**APZ42_011832 – Chitin deacetylase 9 in Daphnia magna**

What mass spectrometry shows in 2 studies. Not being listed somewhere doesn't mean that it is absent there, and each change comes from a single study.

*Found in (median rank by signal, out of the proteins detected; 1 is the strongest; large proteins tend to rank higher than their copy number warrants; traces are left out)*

- gut; rank 200 of 5000 (1 study)
- whole body; rank 340 of 4400 (1 study)
- whole organism; rank 280 of 2300 (1 study)